# Caenorhabditis elegans ttr-50, TransThyretin-Related family domain [G5EE48]

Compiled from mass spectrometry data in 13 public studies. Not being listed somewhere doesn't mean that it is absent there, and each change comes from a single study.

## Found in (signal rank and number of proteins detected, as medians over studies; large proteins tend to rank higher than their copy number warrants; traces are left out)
embryo: rank 260 of 1900 (1 study)
whole body: rank 700 of 4700 (3 studies, 640 to 2200)
whole organism: rank 1300 of 4300 (4 studies, 540 to 2700)
whole animal: rank 2100 of 3300 (2 studies, 1300 to 2900)

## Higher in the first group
ufd-3 mutant vs wild type — whole Caenorhabditis elegans worms — 5.2x (n=3)
day 5 vs day 1 of adulthood, wild type — whole adult C. elegans worms — 3.6x (n=4)
day 15 vs day 1 of adulthood, wild type — whole adult C. elegans worms — 1.5x (n=4)
daf-2(e1370) vs wild type, both at day 15 of adulthood — whole adult C. elegans worms — 3.1x (n=4)
adult day 12 vs adult day 2, both control RNAi — whole adult Caenorhabditis elegans worms fed E. coli HT115 — 2.3x (n=5)
cisplatin (300 ug/ml, 6 h) vs untreated, in sek-1 mutants — 1-day-old adult Caenorhabditis elegans sek-1 mutant worms — 2.5x (n=4)

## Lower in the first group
tif-1A RNAi vs control RNAi at adult day 12 — whole adult Caenorhabditis elegans worms fed E. coli HT115 — 2.2x (n=5)